# Akkermansia muciniphila Amuc_1687 Outer membrane protein beta-barrel domain-containing protein [B2UM61]

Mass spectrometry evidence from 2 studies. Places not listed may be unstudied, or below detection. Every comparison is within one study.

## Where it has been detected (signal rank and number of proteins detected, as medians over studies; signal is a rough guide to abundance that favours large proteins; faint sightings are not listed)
  feces (Mus musculus with Bacteroides caecimuris with Akkermansia muciniphila) — no. 470 of 3900 (1 study)

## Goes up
  feces of gnotobiotic mice colonized with Bacteroides caecimuris; added Akkermansia muciniphila vs Bacteroides caecimuris alone, in Hsp60-deleted mice: quantified only in Hsp60 deletion, +Akkermansia (n=6)

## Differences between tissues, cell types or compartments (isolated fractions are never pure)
  secreted fractions of Akkermansia muciniphila culture medium; extracellular vesicles vs EV-free supernatant: quantified only in Extracellular vesicles (n=3)